# Equus caballus LXN – Latexin

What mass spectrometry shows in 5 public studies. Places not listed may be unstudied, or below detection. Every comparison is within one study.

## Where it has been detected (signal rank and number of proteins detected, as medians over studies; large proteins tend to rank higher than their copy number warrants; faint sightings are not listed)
articular cartilage; rank 520 of 3000 (1 study)
common digital extensor tendon; rank 860 of 3800 (1 study)
superficial digital flexor tendon; rank 1000 of 4600 (1 study)
deep digital flexor tendon; rank 990 of 3900 (1 study)
right atrium; rank 1500 of 3900 (2 studies, 1400 to 1700)
left ventricle; rank 1600 of 3600 (2 studies, 1400 to 1800)
left atrium; rank 1500 of 3100 (3 studies, 590 to 1700)
right ventricle; rank 1900 of 4600 (1 study)